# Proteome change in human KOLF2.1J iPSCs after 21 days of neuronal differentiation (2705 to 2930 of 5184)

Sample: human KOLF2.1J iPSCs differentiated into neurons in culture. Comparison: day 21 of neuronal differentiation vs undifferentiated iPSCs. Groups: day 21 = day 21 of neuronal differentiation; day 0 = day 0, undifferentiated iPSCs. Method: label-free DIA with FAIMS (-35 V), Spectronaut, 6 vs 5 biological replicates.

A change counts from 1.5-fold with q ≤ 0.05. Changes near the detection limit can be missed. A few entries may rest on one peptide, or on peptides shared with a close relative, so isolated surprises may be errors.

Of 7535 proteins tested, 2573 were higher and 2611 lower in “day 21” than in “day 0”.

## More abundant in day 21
gene name	protein name	fold	consistent replicates
CUL5	Cullin-5	3.3-fold	6/6
UCHL1	Ubiquitin carboxyl-terminal hydrolase isozyme L1	3.3-fold	6/6
GGPS1	Geranylgeranyl pyrophosphate synthase	3.3-fold	6/6
PRUNE1	Exopolyphosphatase PRUNE1	3.3-fold	6/6
CPS1	Carbamoyl-phosphate synthase [ammonia], mitochondrial	3.3-fold	6/6
TLN2	Talin-2	3.3-fold	6/6
PLCD1	1-phosphatidylinositol 4,5-bisphosphate phosphodiesterase delta-1	3.3-fold	6/6
EPB41L4A	Band 4.1-like protein 4A	3.3-fold	6/6
DAPK1	Death-associated protein kinase 1	3.3-fold	6/6
AK3	GTP:AMP phosphotransferase AK3, mitochondrial	3.3-fold	6/6
DENND4A	C-myc promoter-binding protein	3.3-fold	6/6
DEF8	Differentially expressed in FDCP 8 homolog	3.3-fold	5/6
DPP8	Dipeptidyl peptidase 8	3.3-fold	5/5
AGRN	Agrin	3.3-fold	6/6
CCP110	Centriolar coiled-coil protein of 110 kDa	3.3-fold	6/6
NDEL1	Nuclear distribution protein nudE-like 1	3.3-fold	6/6
ATP6V1C1	V-type proton ATPase subunit C 1	3.3-fold	6/6
ACTR3B	Actin-related protein 3B	3.3-fold	6/6
ZFYVE1	Zinc finger FYVE domain-containing protein 1	3.3-fold	6/6
DLST	Dihydrolipoyllysine-residue succinyltransferase component of 2-oxoglutarate dehydrogenase complex, mitochondrial	3.3-fold	6/6
MOB2	MOB kinase activator 2	3.3-fold	6/6
SPRY4	Protein sprouty homolog 4	3.3-fold	6/6
CENPI	Centromere protein I	3.3-fold	3/3
SLC44A2	Choline transporter-like protein 2	3.3-fold	6/6
DTD1	D-aminoacyl-tRNA deacylase 1	3.3-fold	6/6
PDE6D	Retinal rod rhodopsin-sensitive cGMP 3',5'-cyclic phosphodiesterase subunit delta	3.3-fold	6/6
TMEM11	Transmembrane protein 11, mitochondrial	3.3-fold	6/6
MAPDA	N6-Methyl-AMP deaminase	3.3-fold	6/6
MAPK8	Mitogen-activated protein kinase 8	3.3-fold	6/6
KIAA0930	Uncharacterized protein KIAA0930	3.2-fold	6/6
ZNF70	Zinc finger protein 70	3.2-fold	6/6
ACO2	Aconitate hydratase, mitochondrial	3.2-fold	6/6
WRNIP1	ATPase WRNIP1	3.2-fold	6/6
CYRIB	CYFIP-related Rac1 interactor B	3.2-fold	6/6
ACTR10	Actin-related protein 10	3.2-fold	6/6
A0A1W2PNV4	Actin-related protein 2/3 complex subunit 1A	3.2-fold	6/6
NUMBL	Numb-like protein	3.2-fold	6/6
LIPT2	Octanoyl-[acyl-carrier-protein]:protein N-octanoyltransferase LIPT2, mitochondrial	3.2-fold	6/6
RAB14	Ras-related protein Rab-14	3.2-fold	6/6
KLC4	Kinesin light chain 4	3.2-fold	6/6
CCDC93	Coiled-coil domain-containing protein 93	3.2-fold	6/6
NPM1	Nucleophosmin	3.2-fold	6/6
KIF2A	Kinesin-like protein KIF2A	3.2-fold	6/6
KATNB1	Katanin p80 WD40 repeat-containing subunit B1	3.2-fold	6/6
ZNF316	Zinc finger protein 316	3.2-fold	6/6
UBTD2	Ubiquitin domain-containing protein 2	3.2-fold	2/2
APBA2	Amyloid-beta A4 precursor protein-binding family A member 2	3.2-fold	6/6
KIF3B	Kinesin-like protein KIF3B	3.2-fold	6/6
RNASEL	2-5A-dependent ribonuclease	3.2-fold	6/6
SGSM3	Small G protein signaling modulator 3	3.2-fold	4/5
TGFBR1	TGF-beta receptor type-1	3.2-fold	6/6
SRC	Proto-oncogene tyrosine-protein kinase Src	3.2-fold	6/6
ASRGL1	Isoaspartyl peptidase/L-asparaginase	3.2-fold	6/6
FLRT2	Leucine-rich repeat transmembrane protein FLRT2	3.2-fold	5/5
BEND5	BEN domain-containing protein 5	3.2-fold	6/6
TRAF6	TNF receptor-associated factor 6	3.2-fold	6/6
TTYH3	Protein tweety homolog 3	3.2-fold	6/6
HRC	Sarcoplasmic reticulum histidine-rich calcium-binding protein	3.2-fold	6/6
MMP16	Matrix metalloproteinase-16	3.2-fold	6/6
POU3F2	POU domain, class 3, transcription factor 2	3.2-fold	6/6
MTHFR	Methylenetetrahydrofolate reductase (NADPH)	3.2-fold	6/6
ATRN	Attractin	3.1-fold	6/6
CACNA2D2	Voltage-dependent calcium channel subunit alpha-2/delta-2	3.1-fold	6/6
ENGASE	Cytosolic endo-beta-N-acetylglucosaminidase	3.1-fold	6/6
PIP4P2	Type 2 phosphatidylinositol 4,5-bisphosphate 4-phosphatase	3.1-fold	6/6
ZC3HAV1L	Zinc finger CCCH-type antiviral protein 1-like	3.1-fold	6/6
IDH3G	Isocitrate dehydrogenase [NAD] subunit gamma, mitochondrial	3.1-fold	6/6
NOL4L	Nucleolar protein 4 like	3.1-fold	6/6
IGDCC3	Immunoglobulin superfamily DCC subclass member 3	3.1-fold	6/6
ATP6V0D1	V-type proton ATPase subunit d 1	3.1-fold	6/6
MAPK3	Mitogen-activated protein kinase 3	3.1-fold	6/6
RASGRP2	RAS guanyl-releasing protein 2	3.1-fold	6/6
DYRK1A	Dual specificity tyrosine-phosphorylation-regulated kinase 1A	3.1-fold	6/6
GLCCI1	Glucocorticoid-induced transcript 1 protein	3.1-fold	6/6
ABHD10	Palmitoyl-protein thioesterase ABHD10, mitochondrial	3.1-fold	6/6
SEPTIN11	Septin-11	3.1-fold	6/6
STIM1	Stromal interaction molecule 1	3.1-fold	6/6
SHD	SH2 domain-containing adapter protein D	3.1-fold	6/6
MARCHF5	E3 ubiquitin-protein ligase MARCHF5	3.1-fold	6/6
FSCN1	Fascin	3.1-fold	6/6
ETHE1	Persulfide dioxygenase ETHE1, mitochondrial	3.1-fold	6/6
PPP1R7	Protein phosphatase 1 regulatory subunit 7	3.1-fold	6/6
TXN	Thioredoxin	3.1-fold	6/6
ACSS2	Acetyl-coenzyme A synthetase, cytoplasmic	3.1-fold	6/6
GNG3	Guanine nucleotide-binding protein G(I)/G(S)/G(O) subunit gamma-3	3.1-fold	6/6
EXOC8	Exocyst complex component 8	3.1-fold	6/6
RPS27A	Ubiquitin-ribosomal protein eS31 fusion protein	3.1-fold	6/6
ARMCX3	Armadillo repeat-containing X-linked protein 3	3.1-fold	6/6
DIS3L2	DIS3-like exonuclease 2	3.1-fold	6/6
RALGAPB	Ral GTPase-activating protein subunit beta	3.1-fold	6/6
CNNM2	Metal transporter CNNM2	3.1-fold	6/6
UBA1	Ubiquitin-like modifier-activating enzyme 1	3.1-fold	6/6
ADSS1	Adenylosuccinate synthetase isozyme 1	3.1-fold	6/6
CFAP410	Cilia- and flagella-associated protein 410	3.1-fold	6/6
USP12	Ubiquitin carboxyl-terminal hydrolase 12	3.1-fold	6/6
ATAD1	Outer mitochondrial transmembrane helix translocase	3.1-fold	6/6
PRKAB1	5'-AMP-activated protein kinase subunit beta-1	3.1-fold	6/6
GOT1	Aspartate aminotransferase, cytoplasmic	3.1-fold	6/6
PICALM	Phosphatidylinositol-binding clathrin assembly protein	3.1-fold	6/6
D2HGDH	D-2-hydroxyglutarate dehydrogenase, mitochondrial	3-fold	6/6
C2CD4C	C2 calcium-dependent domain-containing protein 4C	3-fold	6/6
DBNL	Drebrin-like protein	3-fold	6/6
PRDX2	Peroxiredoxin-2	3-fold	6/6
SRSF12	Serine/arginine-rich splicing factor 12	3-fold	6/6
GATD1	Glutamine amidotransferase-like class 1 domain-containing protein 1	3-fold	6/6
ADGRL1	Adhesion G protein-coupled receptor L1	3-fold	6/6
SH3GLB1	Endophilin-B1	3-fold	6/6
CRABP1	Cellular retinoic acid-binding protein 1	3-fold	6/6
RAB6A	Ras-related protein Rab-6A	3-fold	6/6
SMAP2	Stromal membrane-associated protein 2	3-fold	6/6
DOP1A	Protein DOP1A	3-fold	6/6
B3GAT3	Galactosylgalactosylxylosylprotein 3-beta-glucuronosyltransferase 3	3-fold	6/6
GALC	Galactocerebrosidase	3-fold	6/6

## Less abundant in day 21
gene	name	fold	consistent replicates
CYP39A1	24-hydroxycholesterol 7-alpha-hydroxylase	2.7-fold	6/6
MRTO4	mRNA turnover protein 4 homolog	2.7-fold	6/6
CHLSN	Protein cholesin	2.7-fold	6/6
AHCYL1	S-adenosylhomocysteine hydrolase-like protein 1	2.7-fold	6/6
CTU2	Cytoplasmic tRNA 2-thiolation protein 2	2.7-fold	6/6
BOLA3	BolA-like protein 3	2.7-fold	4/4
BSG	Basigin	2.7-fold	6/6
APBA3	Amyloid-beta A4 precursor protein-binding family A member 3	2.7-fold	5/5
ARID3B	AT-rich interactive domain-containing protein 3B	2.7-fold	6/6
SENP6	Sentrin-specific protease 6	2.7-fold	6/6
ZNHIT2	Zinc finger HIT domain-containing protein 2	2.7-fold	6/6
PFKP	ATP-dependent 6-phosphofructokinase, platelet type	2.7-fold	6/6
DHX29	ATP-dependent RNA helicase DHX29	2.7-fold	6/6
DPH5	Diphthine methyl ester synthase	2.7-fold	4/4
SAP130	Sin3A associated protein 130	2.7-fold	6/6
TTLL12	Tubulin--tyrosine ligase-like protein 12	2.7-fold	6/6
GCN1	Stalled ribosome sensor GCN1	2.7-fold	6/6
ZNF687	Zinc finger protein 687	2.7-fold	6/6
MTFP1	Mitochondrial fission process protein 1	2.7-fold	6/6
MPG	DNA-3-methyladenine glycosylase	2.7-fold	6/6
MRRF	Ribosome-recycling factor, mitochondrial	2.7-fold	6/6
POLR2A	DNA-directed RNA polymerase II subunit RPB1	2.7-fold	6/6
UTP11	Probable U3 small nucleolar RNA-associated protein 11	2.7-fold	6/6
SPTLC1	Serine palmitoyltransferase 1	2.7-fold	6/6
ZRANB2	Zinc finger Ran-binding domain-containing protein 2	2.7-fold	6/6
LBR	Delta(14)-sterol reductase LBR	2.7-fold	6/6
TM9SF4	Transmembrane 9 superfamily member 4	2.7-fold	5/5
NSUN6	tRNA (cytosine(72)-C(5))-methyltransferase NSUN6	2.7-fold	6/6
GRB10	Growth factor receptor-bound protein 10	2.7-fold	6/6
SYNJ2BP	Synaptojanin-2-binding protein	2.7-fold	5/5
CEP192	Centrosomal protein of 192 kDa	2.7-fold	4/4
SUV39H2	Histone-lysine N-methyltransferase SUV39H2	2.7-fold	3/3
RPS26	Small ribosomal subunit protein eS26	2.6-fold	6/6
WDR43	WD repeat-containing protein 43	2.6-fold	6/6
INTS12	Integrator complex subunit 12	2.6-fold	3/3
UBL5	Ubiquitin-like protein 5	2.6-fold	4/4
PFAS	Phosphoribosylformylglycinamidine synthase	2.6-fold	6/6
REXO4	RNA exonuclease 4	2.6-fold	6/6
UHRF2	E3 ubiquitin-protein ligase UHRF2	2.6-fold	6/6
CDC26	Anaphase-promoting complex subunit CDC26	2.6-fold	2/2
ZNF462	Zinc finger protein 462	2.6-fold	6/6
RPL12	Large ribosomal subunit protein uL11	2.6-fold	6/6
POP7	Ribonuclease P protein subunit p20	2.6-fold	6/6
TYW1B/TYW1	S-adenosyl-L-methionine-dependent tRNA 4-demethylwyosine synthase TYW1B	2.6-fold	6/6
STX18	Syntaxin-18	2.6-fold	2/2
USP39	Ubiquitin carboxyl-terminal hydrolase 39	2.6-fold	6/6
USP4	Ubiquitin carboxyl-terminal hydrolase 4	2.6-fold	6/6
DIPK2A	Divergent protein kinase domain 2A	2.6-fold	5/6
SUPT16H	FACT complex subunit SPT16	2.6-fold	6/6
NAA40	N-alpha-acetyltransferase 40	2.6-fold	6/6
RPS9	Small ribosomal subunit protein uS4	2.6-fold	6/6
PUF60	Poly(U)-binding-splicing factor PUF60	2.6-fold	6/6
PDXDC1	Pyridoxal-dependent decarboxylase domain-containing protein 1	2.6-fold	6/6
TAF6L	TAF6-like RNA polymerase II p300/CBP-associated factor-associated factor 65 kDa subunit 6L	2.6-fold	5/5
UTY	Histone demethylase UTY	2.6-fold	5/5
PER1	Period circadian protein homolog 1	2.6-fold	3/3
RPA3	Replication protein A 14 kDa subunit	2.6-fold	6/6
MAP2K3	Dual specificity mitogen-activated protein kinase kinase 3	2.6-fold	6/6
CHERP	Calcium homeostasis endoplasmic reticulum protein	2.6-fold	6/6
POLR1B	DNA-directed RNA polymerase I subunit RPA2	2.6-fold	6/6
FBXO28	F-box only protein 28	2.6-fold	5/6
ADAT2	tRNA-specific adenosine deaminase 2	2.6-fold	6/6
TPM1	Tropomyosin alpha-1 chain	2.6-fold	6/6
IMP4	U3 small nucleolar ribonucleoprotein protein IMP4	2.6-fold	6/6
EIF3C	Eukaryotic translation initiation factor 3 subunit C	2.6-fold	6/6
ANAPC7	Anaphase-promoting complex subunit 7	2.6-fold	6/6
DHX16	Pre-mRNA-splicing factor ATP-dependent RNA helicase DHX16	2.6-fold	6/6
INO80C	INO80 complex subunit C	2.6-fold	5/5
RPS27	Small ribosomal subunit protein eS27	2.6-fold	6/6
TSEN34	tRNA-splicing endonuclease subunit Sen34	2.6-fold	6/6
ERCC6L	DNA excision repair protein ERCC-6-like	2.6-fold	6/6
WDR89	WD repeat-containing protein 89	2.6-fold	6/6
TRAPPC2L	Trafficking protein particle complex subunit 2-like protein	2.6-fold	6/6
ZGPAT	Zinc finger CCCH-type with G patch domain-containing protein	2.6-fold	6/6
DPF2	Zinc finger protein ubi-d4	2.6-fold	6/6
BECN1	Beclin-1	2.6-fold	4/4
MIPEP	Mitochondrial intermediate peptidase	2.6-fold	6/6
POLRMT	DNA-directed RNA polymerase, mitochondrial	2.6-fold	6/6
CROCC	Rootletin	2.6-fold	6/6
LIN9	Protein lin-9 homolog	2.6-fold	3/3
TBRG4	FAST kinase domain-containing protein 4	2.6-fold	6/6
MRI1	Methylthioribose-1-phosphate isomerase	2.6-fold	6/6
MRPS34	Small ribosomal subunit protein mS34	2.6-fold	6/6
OARD1	ADP-ribose glycohydrolase OARD1	2.6-fold	6/6
RPS13	Small ribosomal subunit protein uS15	2.6-fold	6/6
SRP9	Signal recognition particle 9 kDa protein	2.6-fold	6/6
ACTN1	Alpha-actinin-1	2.6-fold	6/6
SRRM2	Serine/arginine repetitive matrix protein 2	2.6-fold	6/6
C9orf78	Splicing factor C9orf78	2.6-fold	6/6
SDAD1	Protein SDA1 homolog	2.6-fold	6/6
FIGLA	Factor in the germline alpha	2.6-fold	6/6
NUP37	Nucleoporin Nup37	2.6-fold	6/6
CYP20A1	Cytochrome P450 20A1	2.6-fold	6/6
ARAP3	Arf-GAP with Rho-GAP domain, ANK repeat and PH domain-containing protein 3	2.6-fold	6/6
XPO6	Exportin-6	2.6-fold	6/6
HDLBP	Vigilin	2.6-fold	6/6
MED14	Mediator of RNA polymerase II transcription subunit 14	2.6-fold	6/6
ZW10	Centromere/kinetochore protein zw10 homolog	2.6-fold	6/6
YBX1	Y-box-binding protein 1	2.6-fold	6/6
UGDH	UDP-glucose 6-dehydrogenase	2.6-fold	6/6
MTERF3	Transcription termination factor 3, mitochondrial	2.6-fold	3/3
EIF1B	Eukaryotic translation initiation factor 1b	2.6-fold	6/6
ELOA	Elongin-A	2.6-fold	6/6
NFKBIB	NF-kappa-B inhibitor beta	2.6-fold	4/4
RIOK1	Serine/threonine-protein kinase RIO1	2.6-fold	6/6
ORC4	Origin recognition complex subunit 4	2.6-fold	6/6
PAK1IP1	p21-activated protein kinase-interacting protein 1	2.6-fold	6/6
PRMT7	Protein arginine N-methyltransferase 7	2.6-fold	6/6
RPS4Y1	Small ribosomal subunit protein eS4, Y isoform 1	2.6-fold	6/6
SNRPC	U1 small nuclear ribonucleoprotein C	2.6-fold	4/4
DDX3Y	ATP-dependent RNA helicase DDX3Y	2.6-fold	6/6
GPALPP1	GPALPP motifs-containing protein 1	2.6-fold	6/6
CKAP2	Cytoskeleton-associated protein 2	2.6-fold	6/6